## Equus caballus Interleukin enhancer binding factor 2 (ILF2)

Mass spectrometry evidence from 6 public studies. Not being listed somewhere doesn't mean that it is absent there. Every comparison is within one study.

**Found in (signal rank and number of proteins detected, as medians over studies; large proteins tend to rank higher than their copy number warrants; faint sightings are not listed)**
superficial digital flexor tendon  #700 of 4600 (1 study)
endometrium  #500 of 2000 (1 study)
common digital extensor tendon  #770 of 3800 (1 study)
deep digital flexor tendon  #860 of 3900 (1 study)
articular cartilage  #880 of 3000 (1 study)
myofibroblasts  #990 of 3200 (1 study)
right atrium  #1600 of 3900 (2 studies, 1200 to 2000)
left atrium  #1800 of 3800 (2 studies, 1000 to 2500)
left ventricle  #1900 of 3600 (2 studies, 1300 to 2500)
right ventricle  #2400 of 4600 (1 study)